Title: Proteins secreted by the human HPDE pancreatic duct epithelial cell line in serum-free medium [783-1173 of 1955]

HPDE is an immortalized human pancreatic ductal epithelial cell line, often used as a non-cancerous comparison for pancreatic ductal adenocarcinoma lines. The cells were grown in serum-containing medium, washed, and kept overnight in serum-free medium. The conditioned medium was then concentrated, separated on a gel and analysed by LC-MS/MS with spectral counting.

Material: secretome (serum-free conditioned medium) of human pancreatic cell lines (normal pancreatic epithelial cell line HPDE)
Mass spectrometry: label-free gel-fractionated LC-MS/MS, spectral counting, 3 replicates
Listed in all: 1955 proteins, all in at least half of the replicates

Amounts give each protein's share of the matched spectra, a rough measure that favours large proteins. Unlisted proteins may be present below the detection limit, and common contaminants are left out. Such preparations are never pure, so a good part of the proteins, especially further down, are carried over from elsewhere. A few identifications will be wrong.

MAM domain-containing protein 2 (MAMDC2): 220 ppm; Dipeptidyl peptidase 9 (DPP9): 220 ppm; DNA topoisomerase 1 (TOP1/TOP1MT): 220 ppm; Platelet-activating factor acetylhydrolase IB subunit alpha1 (PAFAH1B3): 220 ppm; Vesicular integral-membrane protein VIP36 (LMAN2): 220 ppm; Neogenin (NEO1): 220 ppm; GDP-fucose protein O-fucosyltransferase 1 (POFUT1): 220 ppm; C-1-tetrahydrofolate synthase, cytoplasmic (MTHFD1): 220 ppm; THUMP domain-containing protein 1 (THUMPD1): 220 ppm; Cullin-1 (CUL1): 220 ppm; Eukaryotic translation initiation factor 3 subunit M (EIF3M): 220 ppm; Importin subunit alpha-1 (KPNA2): 220 ppm; Xaa-Pro dipeptidase (PEPD): 220 ppm; Aggrecan core protein (ACAN): 210 ppm; Oligoribonuclease, mitochondrial (REXO2): 210 ppm; Myeloid-derived growth factor (MYDGF): 210 ppm; Ras-related protein Rab-5C (RAB5C): 210 ppm; Astrocytic phosphoprotein PEA-15 (PEA15): 210 ppm.
Enolase-phosphatase E1 (ENOPH1): 210 ppm; Hsp90 co-chaperone Cdc37 (CDC37): 210 ppm; Protein S100-A8 (S100A8): 210 ppm; PDZ and LIM domain protein 5 (PDLIM5): 210 ppm; Basigin (BSG): 210 ppm; Rap1 GTPase-GDP dissociation stimulator 1 (RAP1GDS1): 210 ppm; Chromogranin-A (CHGA): 210 ppm; Glutathione S-transferase Mu 3 (GSTM3): 210 ppm; Cadherin-17 (CDH17): 210 ppm, seen in 2 of 3; Serine protease 1 (PRSS1): 210 ppm; Heat shock 70 kDa protein 13 (HSPA13): 210 ppm; HLA class I histocompatibility antigen, A alpha chain (HLA-A): 210 ppm; AP-2 complex subunit alpha-1 (AP2A1): 200 ppm; ELAV-like protein 1 (ELAVL1/ELAVL2/ELAVL4): 200 ppm; Perilipin-3 (PLIN3): 200 ppm; Porphobilinogen deaminase (HMBS): 200 ppm; PDZ and LIM domain protein 1 (PDLIM1): 200 ppm; Tyrosine-protein kinase receptor UFO (AXL): 200 ppm.
SUMO-activating enzyme subunit 2 (UBA2): 200 ppm; Glycogenin-1 (GYG1): 200 ppm; Ribokinase (RBKS): 200 ppm; Protein MEMO1 (MEMO1): 200 ppm; Ras GTPase-activating protein-binding protein 1 (G3BP1): 200 ppm; Insulin-degrading enzyme (IDE): 200 ppm; Prostaglandin reductase 1 (PTGR1): 200 ppm; Protein S100-A9 (S100A9): 200 ppm; Actin-related protein 2/3 complex subunit 3 (ARPC3): 200 ppm; Cellular retinoic acid-binding protein 1 (CRABP1): 200 ppm; Translin-associated protein X (TSNAX): 200 ppm; Pigment epithelium-derived factor (SERPINF1): 200 ppm; Small ribosomal subunit protein uS17 (RPS11): 200 ppm; Ribosome maturation protein SBDS (SBDS): 200 ppm; Myosin regulatory light chain 12A (MYL12A/MYL12B): 200 ppm; Xanthine dehydrogenase/oxidase (XDH): 200 ppm; Activator of 90 kDa heat shock protein ATPase homolog 1 (AHSA1): 200 ppm; Four and a half LIM domains protein 1 (FHL1): 200 ppm.
DNA replication licensing factor MCM2 (MCM2): 200 ppm; Beta-mannosidase (MANBA): 190 ppm; RuvB-like 1 (RUVBL1): 190 ppm; Aspartate--tRNA ligase, cytoplasmic (DARS1): 190 ppm; Bleomycin hydrolase (BLMH): 190 ppm; Spermidine synthase (SRM): 190 ppm; Queuosine 5'-phosphate N-glycosylase/hydrolase (QNG1): 190 ppm; Peptidyl-glycine alpha-amidating monooxygenase (PAM): 190 ppm; Ubiquitin-fold modifier-conjugating enzyme 1 (UFC1): 190 ppm; Protocadherin-1 (PCDH1): 190 ppm; S-formylglutathione hydrolase (ESD): 190 ppm; 26S proteasome regulatory subunit 6A (PSMC3): 190 ppm; Succinate dehydrogenase [ubiquinone] flavoprotein subunit, mitochondrial (SDHA): 190 ppm; Sorting nexin-5 (SNX5): 190 ppm; Ras-related protein Rab-3A (RAB3A/RAB3B/RAB3C): 190 ppm; Heat shock 70 kDa protein 4L (HSPA4L): 190 ppm; Ubiquitin-like modifier-activating enzyme 6 (UBA6): 190 ppm; Ubiquitin carboxyl-terminal hydrolase 7 (USP7): 190 ppm.
Guanine nucleotide-binding protein G(I)/G(S)/G(T) subunit beta-1 (GNB1): 190 ppm; Small ribosomal subunit protein uS13 (RPS18): 190 ppm; Tetranectin (CLEC3B): 190 ppm; Core-binding factor subunit beta (CBFB): 190 ppm; Inhibin beta A chain (INHBA): 190 ppm; MHC class I polypeptide-related sequence B (MICB): 190 ppm; cAMP-dependent protein kinase catalytic subunit alpha (PRKACA): 190 ppm; Myosin light polypeptide 6 (MYL6): 190 ppm; 26S proteasome non-ATPase regulatory subunit 13 (PSMD13): 190 ppm; Prefoldin subunit 3 (VBP1): 190 ppm; Ester hydrolase C11orf54 (C11orf54): 190 ppm; Tubulin beta-3 chain (TUBB3): 190 ppm; Cdc42-interacting protein 4 (TRIP10): 190 ppm; High mobility group protein HMGI-C (HMGA2): 190 ppm; Glutathione S-transferase Mu 1 (GSTM1): 190 ppm; m7GpppX diphosphatase (DCPS): 190 ppm; Asparagine synthetase [glutamine-hydrolyzing] (ASNS): 190 ppm; Protein diaphanous homolog 1 (DIAPH1/MYO18B): 190 ppm.
5'-nucleotidase domain-containing protein 1 (NT5DC1): 180 ppm; 26S proteasome non-ATPase regulatory subunit 5 (PSMD5): 180 ppm; STE20-like serine/threonine-protein kinase (SLK): 180 ppm; 116 kDa U5 small nuclear ribonucleoprotein component (EFTUD2): 180 ppm; N-alpha-acetyltransferase 10 (NAA10/NAA11): 180 ppm; Retinol-binding protein 1 (RBP1): 180 ppm; Hsp70-binding protein 1 (HSPBP1): 180 ppm; Actin-like protein 6A (ACTL6A/ACTL6B): 180 ppm; Transportin-1 (TNPO1): 180 ppm; 26S proteasome non-ATPase regulatory subunit 7 (PSMD7): 180 ppm; Golgi resident protein GCP60 (ACBD3): 180 ppm; Tissue factor pathway inhibitor 2 (TFPI2): 180 ppm; Neuroendocrine convertase 2 (PCSK2): 180 ppm; Glyoxylate reductase/hydroxypyruvate reductase (GRHPR): 180 ppm; ADP-ribosylhydrolase ARH3 (ADPRS): 180 ppm; Glutathione S-transferase A4 (GSTA4): 180 ppm; AP-1 complex subunit gamma-1 (AP1G1): 180 ppm; Small ribosomal subunit protein eS8 (RPS8): 180 ppm.
ADP-ribosylation factor 1 (ARF1/ARF3): 180 ppm; Myelin P2 protein (PMP2): 180 ppm; Alpha-soluble NSF attachment protein (NAPA/NAPB): 180 ppm; Density-regulated protein (DENR): 180 ppm; Deoxyribonuclease TATDN1 (TATDN1): 180 ppm; Ras-related protein Rab-7a (RAB7A): 180 ppm; NAD-dependent malic enzyme, mitochondrial (ME2): 180 ppm; Serine/threonine-protein phosphatase 2A 55 kDa regulatory subunit B alpha isoform (PPP2R2A/PPP2R2B/PPP2R2D): 180 ppm; Ubiquitin-like protein ISG15 (ISG15): 180 ppm; Succinyl-CoA:3-ketoacid coenzyme A transferase 1, mitochondrial (OXCT1/OXCT2): 180 ppm; Twinfilin-1 (TWF1): 180 ppm; EH domain-containing protein 1 (EHD1): 180 ppm; Flavin reductase (NADPH) (BLVRB): 180 ppm; Voltage-dependent calcium channel subunit alpha-2/delta-1 (CACNA2D1): 180 ppm; Ganglioside GM2 activator (GM2A): 180 ppm; Protein phosphatase 3 catalytic subunit alpha (PPP3CA/PPP3CC): 180 ppm; 26S proteasome regulatory subunit 7 (PSMC2): 180 ppm; Ribonucleoside-diphosphate reductase large subunit (RRM1): 180 ppm.
Cytochrome c (CYCS): 180 ppm; Chondroitin sulfate proteoglycan 4 (CSPG4): 180 ppm; Pyridoxine-5'-phosphate oxidase (PNPO): 170 ppm; Major prion protein (PRNP): 170 ppm; Neuropilin-1 (NRP1): 170 ppm; Translation initiation factor eIF2B subunit alpha (EIF2B1): 170 ppm; Eukaryotic translation initiation factor 3 subunit J (EIF3J): 170 ppm; Elongation factor 1-alpha 2 (EEF1A2): 170 ppm; Spermine synthase (SMS): 170 ppm; RNA transcription, translation and transport factor protein (RTRAF): 170 ppm; Acyl-CoA-binding protein (DBI): 170 ppm; Apoptosis-inducing factor 1, mitochondrial (AIFM1): 170 ppm; Sedoheptulokinase (SHPK): 170 ppm; Prefoldin subunit 6 (PFDN6): 170 ppm; Intercellular adhesion molecule 1 (ICAM1): 170 ppm; DnaJ homolog subfamily C member 8 (DNAJC8): 170 ppm; Eukaryotic translation initiation factor 3 subunit E (EIF3E): 170 ppm; Elongin-C (ELOC): 170 ppm.
Alpha-parvin (PARVA/PARVB): 170 ppm; Eukaryotic translation initiation factor 1A, X-chromosomal (EIF1AX): 170 ppm; Cysteine and histidine-rich domain-containing protein 1 (CHORDC1): 170 ppm; Eukaryotic translation initiation factor 3 subunit G (EIF3G): 170 ppm; Aminoacylase-1 (ACY1): 170 ppm; Isoleucine--tRNA ligase, cytoplasmic (IARS1): 170 ppm; Beta-1,4-galactosyltransferase 1 (B4GALT1): 170 ppm; 1-phosphatidylinositol 4,5-bisphosphate phosphodiesterase beta-3 (PLCB3): 170 ppm; eIF5-mimic protein 1 (BZW2): 170 ppm; Branched-chain-amino-acid aminotransferase, mitochondrial (BCAT2): 170 ppm; Ras-related protein Rab-6A (RAB6A/RAB6C): 170 ppm; Delta-1-pyrroline-5-carboxylate synthase (ALDH18A1): 170 ppm; Presequence protease, mitochondrial (PITRM1): 170 ppm; Ubiquitin-conjugating enzyme E2 variant 2 (UBE2V2): 170 ppm; ATP-binding cassette sub-family E member 1 (ABCE1): 170 ppm; N-acetyl-D-glucosamine kinase (NAGK): 170 ppm; Cyclin-dependent kinase 6 (CDK6/CDK15/CDK9/…): 170 ppm; Discoidin, CUB and LCCL domain-containing protein 2 (DCBLD2): 170 ppm.
Laminin subunit alpha-2 (LAMA2): 170 ppm; Insulin-like growth factor-binding protein 1 (IGFBP1): 160 ppm, seen in 2 of 3; Eukaryotic translation initiation factor 5 (EIF5): 160 ppm; Ubiquitin carboxyl-terminal hydrolase 5 (USP5/USP13): 160 ppm; 5'-3' exonuclease PLD3 (PLD3): 160 ppm; Insulin-like growth factor-binding protein 4 (IGFBP4): 160 ppm; Argininosuccinate lyase (ASL): 160 ppm; Methylosome protein WDR77 (WDR77): 160 ppm; Glutamine--tRNA ligase (QARS1): 160 ppm; Vacuolar protein sorting-associated protein 29 (VPS29): 160 ppm; Protein phosphatase 1 regulatory subunit 7 (PPP1R7): 160 ppm; Periostin (POSTN): 160 ppm; Cytoskeleton-associated protein 5 (CKAP5): 160 ppm; Secreted frizzled-related protein 1 (SFRP1): 160 ppm; Ubiquitin recognition factor in ER-associated degradation protein 1 (UFD1): 160 ppm; Peptidyl-prolyl cis-trans isomerase-like 1 (PPIL1): 160 ppm; Ornithine aminotransferase, mitochondrial (OAT): 160 ppm; Glutamine amidotransferase-like class 1 domain-containing protein 3, mitochondrial (GATD3): 160 ppm.
UDP-glucose 6-dehydrogenase (UGDH): 160 ppm; L-aminoadipate-semialdehyde dehydrogenase-phosphopantetheinyl transferase (AASDHPPT): 160 ppm; ATP-dependent 6-phosphofructokinase, platelet type (PFKP): 160 ppm; Prefoldin subunit 2 (PFDN2): 160 ppm; Heparan sulfate glucosamine 3-O-sulfotransferase 1 (HS3ST1): 160 ppm; Trafficking protein particle complex subunit 3 (TRAPPC3): 160 ppm; Putative heat shock protein HSP 90-beta 2 (HSP90AB2P): 160 ppm; GTP:AMP phosphotransferase AK3, mitochondrial (AK3): 160 ppm; 26S proteasome non-ATPase regulatory subunit 6 (PSMD6): 160 ppm; Polypyrimidine tract-binding protein 1 (PTBP1): 160 ppm; Signal recognition particle 14 kDa protein (SRP14): 160 ppm; Protein phosphatase 1G (PPM1G): 160 ppm; Heterogeneous nuclear ribonucleoprotein A3 (HNRNPA3): 160 ppm; Thymosin beta-4 (TMSB4X): 160 ppm; Glycylpeptide N-tetradecanoyltransferase 1 (NMT1/NMT2): 160 ppm; mRNA turnover protein 4 homolog (MRTO4): 160 ppm; ATP-dependent RNA helicase A (DHX9): 160 ppm; Biglycan (BGN): 160 ppm.
Latent-transforming growth factor beta-binding protein 4 (LTBP4): 150 ppm; Septin-11 (SEPTIN11): 150 ppm; Geranylgeranyl transferase type-2 subunit alpha (RABGGTA): 150 ppm; Protein S100-A4 (S100A4): 150 ppm; Pre-mRNA-processing factor 19 (PRPF19): 150 ppm; AP-1 complex subunit beta-1 (AP1B1): 150 ppm; Small ribosomal subunit protein eS28 (RPS28): 150 ppm; Ras-related protein Rab-21 (RAB21): 150 ppm; Small ribosomal subunit protein uS10 (RPS20): 150 ppm; Serine/threonine-protein phosphatase PP1-beta catalytic subunit (PPP1CB): 150 ppm; Transcription elongation factor A protein 1 (TCEA1/TCEA2): 150 ppm; Tyrosine-protein phosphatase non-receptor type substrate 1 (SIRPA/SIRPB1/SIRPG): 150 ppm; Oxidized purine nucleoside triphosphate hydrolase (NUDT1): 150 ppm; Alpha-2-macroglobulin-like protein 1 (A2ML1): 150 ppm; Mitogen-activated protein kinase 13 (MAPK13): 150 ppm; Serine/arginine-rich splicing factor 1 (SRSF1): 150 ppm; Regulation of nuclear pre-mRNA domain-containing protein 1B (RPRD1B/RPRD1A): 150 ppm; Protocadherin-7 (PCDH7): 150 ppm.
Endogenous retroviral envelope protein HEMO (ERVMER34-1): 150 ppm; Cell adhesion molecule 1 (CADM1): 150 ppm; Fatty acid-binding protein, heart (FABP3): 150 ppm; 3-hydroxyisobutyryl-CoA hydrolase, mitochondrial (HIBCH): 150 ppm; Eukaryotic translation initiation factor 4E (EIF4E): 150 ppm; Glia maturation factor beta (GMFB): 150 ppm; Beta-1,4-glucuronyltransferase 1 (B4GAT1): 150 ppm; Mitogen-activated protein kinase 3 (MAPK3/MAPK4/MAPK6): 150 ppm; Contactin-1 (CNTN1): 150 ppm; Heme-binding protein 2 (HEBP2): 150 ppm; Probable serine carboxypeptidase CPVL (CPVL): 150 ppm; Eukaryotic initiation factor 4A-III (EIF4A3): 150 ppm; Leucine-rich PPR motif-containing protein, mitochondrial (LRPPRC): 150 ppm; Small ribosomal subunit protein eS17 (RPS17): 150 ppm; CD59 glycoprotein (CD59): 150 ppm; Coronin-1A (CORO1A): 150 ppm; NudC domain-containing protein 1 (NUDCD1): 150 ppm; Polypeptide N-acetylgalactosaminyltransferase 2 (GALNT2/GALNT4): 150 ppm.
Vasorin (VASN): 150 ppm; Annexin A4 (ANXA4): 150 ppm; Heterogeneous nuclear ribonucleoprotein R (HNRNPR): 150 ppm; Golgi membrane protein 1 (GOLM1): 150 ppm; Cleavage and polyadenylation specificity factor subunit 5 (NUDT21): 150 ppm; Rho-associated protein kinase 2 (ROCK2): 150 ppm; Junctional adhesion molecule A (F11R): 150 ppm; Carboxypeptidase B (CPB1): 150 ppm; Glycerol-3-phosphate phosphatase (PGP): 150 ppm; Damage-control phosphatase ARMT1 (ARMT1): 140 ppm; Hydroxymethylglutaryl-CoA synthase, cytoplasmic (HMGCS1): 140 ppm; Mitochondrial peptide methionine sulfoxide reductase (MSRA): 140 ppm; High mobility group protein B3 (HMGB3): 140 ppm; Bone morphogenetic protein 1 (BMP1/TLL2/TLL1): 140 ppm; Tubulin-folding cofactor B (TBCB): 140 ppm; Histone deacetylase 2 (HDAC2): 140 ppm; Small ribosomal subunit protein uS11 (RPS14): 140 ppm; Adenylosuccinate lyase (ADSL): 140 ppm.
Major vault protein (MVP): 140 ppm; LRP chaperone MESD (MESD): 140 ppm; Poly(rC)-binding protein 2 (PCBP2/PCBP3): 140 ppm; Acetyl-CoA acetyltransferase, mitochondrial (ACAT1): 140 ppm; MYG1 exonuclease (MYG1): 140 ppm; COP9 signalosome complex subunit 7a (COPS7A): 140 ppm; Guanine deaminase (GDA): 140 ppm; Protein CutA (CUTA): 140 ppm; Cell cycle and apoptosis regulator protein 2 (CCAR2): 140 ppm; 26S proteasome regulatory subunit 8 (PSMC5): 140 ppm; Ras-related protein Rab-1B (RAB1B/RAB1C): 140 ppm; Eukaryotic translation initiation factor 2 subunit 2 (EIF2S2): 140 ppm; Heat shock-related 70 kDa protein 2 (HSPA2): 140 ppm; Small ribosomal subunit protein uS9 (RPS16): 140 ppm; Single-stranded DNA-binding protein, mitochondrial (SSBP1): 140 ppm; Microtubule-associated protein 4 (MAP4): 140 ppm; Coronin-1B (CORO1B): 140 ppm; Inosine triphosphate pyrophosphatase (ITPA): 140 ppm.
Ubiquitin-conjugating enzyme E2 D3 (UBE2D3): 140 ppm; Thioredoxin domain-containing protein 12 (TXNDC12): 140 ppm; Receptor-type tyrosine-protein phosphatase eta (PTPRJ): 140 ppm; Parathymosin (PTMS): 140 ppm; Cysteine-rich motor neuron 1 protein (CRIM1): 140 ppm; CAP-Gly domain-containing linker protein 1 (CLIP1): 140 ppm; N-alpha-acetyltransferase 25, NatB auxiliary subunit (NAA25): 130 ppm; Aldehyde oxidase (AOX1): 130 ppm; Acireductone dioxygenase (ADI1): 130 ppm; Retinoic acid receptor responder protein 1 (RARRES1): 130 ppm; Testin (TES): 130 ppm; Eukaryotic translation initiation factor 3 subunit F (EIF3F): 130 ppm; Tumor protein D52 (TPD52): 130 ppm; Exportin-7 (XPO7): 130 ppm; Isoleucine--tRNA ligase, mitochondrial (IARS2): 130 ppm; Oxygen-dependent coproporphyrinogen-III oxidase, mitochondrial (CPOX): 130 ppm; Ubiquitin-conjugating enzyme E2 H (UBE2H): 130 ppm; Dual specificity protein phosphatase 3 (DUSP3): 130 ppm.
Nucleolar RNA helicase 2 (DDX21/DDX50): 130 ppm; Syntaxin-7 (STX7): 130 ppm; Actin-related protein 2/3 complex subunit 1A (ARPC1A): 130 ppm; Delta(3,5)-Delta(2,4)-dienoyl-CoA isomerase, mitochondrial (ECH1): 130 ppm; Serine/threonine-protein phosphatase 4 catalytic subunit (PPP4C): 130 ppm; Inositol-3-phosphate synthase 1 (ISYNA1): 130 ppm; Apolipoprotein E (APOE): 130 ppm; Kallikrein-10 (KLK10): 130 ppm; DNA replication licensing factor MCM6 (MCM6): 130 ppm; Large ribosomal subunit protein eL30 (RPL30): 130 ppm; UL16-binding protein 2 (ULBP2/RAET1G/RAET1L): 130 ppm; Acyl-protein thioesterase 2 (LYPLA2): 130 ppm; Dynein light chain 1, cytoplasmic (DYNLL1): 130 ppm; Insulin-like growth factor-binding protein 5 (IGFBP5): 130 ppm; Protein S100-A10 (S100A10): 130 ppm; NEDD8-conjugating enzyme Ubc12 (UBE2M): 130 ppm; Gamma-interferon-inducible lysosomal thiol reductase (IFI30): 130 ppm; Fructose-2,6-bisphosphatase TIGAR (TIGAR): 130 ppm.
Histone H3.2 (H3C15/H3-4/H3-3A/…): 130 ppm; Lysophospholipase-like protein 1 (LYPLAL1): 130 ppm; Procollagen-lysine,2-oxoglutarate 5-dioxygenase 2 (PLOD2): 130 ppm; Prostaglandin reductase 2 (PTGR2): 130 ppm; ATP-dependent RNA helicase DHX15 (DHX15): 130 ppm; Protein TFG (TFG): 130 ppm; Small ubiquitin-related modifier 1 (SUMO1): 130 ppm; Cullin-3 (CUL3): 130 ppm; 5-hydroxymethyl-dUMP N-hydrolase (DNPH1): 130 ppm; Tumor protein D54 (TPD52L2): 130 ppm; Sec1 family domain-containing protein 1 (SCFD1): 130 ppm; Sorting nexin-2 (SNX2): 130 ppm; Septin-2 (SEPTIN2): 130 ppm; Protein Niban 1 (NIBAN1): 120 ppm; Nucleobindin-2 (NUCB2): 120 ppm; UV excision repair protein RAD23 homolog A (RAD23A): 120 ppm; Serine hydroxymethyltransferase, cytosolic (SHMT1): 120 ppm; Heterogeneous nuclear ribonucleoprotein F (HNRNPF): 120 ppm.
Small ribosomal subunit protein eS25 (RPS25): 120 ppm; Guanine nucleotide-binding protein G(i) subunit alpha-2 (GNAI2/GNAT1/GNAT2/…): 120 ppm; BRCA2 and CDKN1A-interacting protein (BCCIP): 120 ppm; Caldesmon (CALD1/PPFIA2/PPFIA1): 120 ppm; Histone-binding protein RBBP7 (RBBP7): 120 ppm; GMP reductase 2 (GMPR2): 120 ppm; DnaJ homolog subfamily C member 9 (DNAJC9): 120 ppm; Lysosomal alpha-glucosidase (GAA): 120 ppm; Tubulin alpha-1C chain (TUBA1C): 120 ppm; Scaffold attachment factor B1 (SAFB): 120 ppm; Creatine kinase U-type, mitochondrial (CKMT1A): 120 ppm; Poly(U)-binding-splicing factor PUF60 (PUF60): 120 ppm; Synaptobrevin homolog YKT6 (YKT6): 120 ppm; Aldo-keto reductase family 1 member B10 (AKR1B10): 120 ppm; Brain-specific serine protease 4 (PRSS22): 120 ppm; Di-N-acetylchitobiase (CTBS): 120 ppm; Tropomyosin beta chain (TPM2): 120 ppm; Probable phosphoglycerate mutase 4 (PGAM4): 120 ppm.
Protein S100-A14 (S100A14): 120 ppm; Small ribosomal subunit protein uS7 (RPS5): 120 ppm; CCN family member 2 (CCN2): 120 ppm; Disintegrin and metalloproteinase domain-containing protein 15 (ADAM15): 120 ppm; Protein S100-A13 (S100A13): 120 ppm; Suppressor of tumorigenicity 14 protein (ST14): 120 ppm; Neural cell adhesion molecule L1-like protein (CHL1): 120 ppm; Protein farnesyltransferase/geranylgeranyltransferase type-1 subunit alpha (FNTA): 120 ppm; Lipopolysaccharide-responsive and beige-like anchor protein (LRBA): 120 ppm; BRO1 domain-containing protein BROX (BROX): 120 ppm; Golgi apparatus protein 1 (GLG1): 120 ppm; Fibromodulin (FMOD): 120 ppm; Delta-aminolevulinic acid dehydratase (ALAD): 120 ppm; Small ribosomal subunit protein eS19 (RPS19): 120 ppm; 26S proteasome regulatory subunit 10B (PSMC6): 120 ppm; Mannose-6-phosphate isomerase (MPI): 120 ppm; Leucine-rich repeat transmembrane protein FLRT2 (FLRT2): 120 ppm; Protein CDV3 homolog (CDV3): 120 ppm.
Nesprin-2 (SYNE2): 120 ppm; Receptor-type tyrosine-protein phosphatase S (PTPRS): 120 ppm; Rootletin (CROCC): 120 ppm; Collagen alpha-1(IV) chain (COL4A1/COL4A5): 120 ppm; Glial fibrillary acidic protein (GFAP): 120 ppm; Unconventional myosin-XVIIIa (MYO18A): 120 ppm; Chronophin (PDXP): 120 ppm; Protein flightless-1 homolog (FLII): 120 ppm; Alpha-1-acid glycoprotein 1 (ORM1): 120 ppm; Antiviral innate immune response effector IFIT1 (IFIT1/IFIT1B): 110 ppm; von Willebrand factor A domain-containing protein 5A (VWA5A): 110 ppm; Dual specificity mitogen-activated protein kinase kinase 2 (MAP2K2): 110 ppm; Treacle protein (TCOF1): 110 ppm; Thymosin beta-10 (TMSB10): 110 ppm; Adhesion G-protein coupled receptor G6 (ADGRG6): 110 ppm; Ribulose-phosphate 3-epimerase (RPE/RPEL1): 110 ppm; U6 snRNA-associated Sm-like protein LSm4 (LSM4): 110 ppm; Syntenin-1 (SDCBP): 110 ppm.
Cytidine deaminase (CDA): 110 ppm; Monocyte differentiation antigen CD14 (CD14): 110 ppm; Peptidyl-prolyl cis-trans isomerase H (PPIH): 110 ppm; tRNA N6-adenosine threonylcarbamoyltransferase (OSGEP): 110 ppm; Renin receptor (ATP6AP2): 110 ppm; Epithelial cell adhesion molecule (EPCAM): 110 ppm; Putative endoplasmin-like protein (HSP90B2P): 110 ppm; Actin-related protein 2/3 complex subunit 4 (ARPC4): 110 ppm; Protein phosphatase 1 regulatory subunit 14B (PPP1R14B): 110 ppm; COP9 signalosome complex subunit 8 (COPS8): 110 ppm; Small ribosomal subunit protein uS12 (RPS23): 110 ppm; 5'-deoxynucleotidase HDDC2 (HDDC2): 110 ppm; Zinc finger protein 185 (ZNF185): 110 ppm.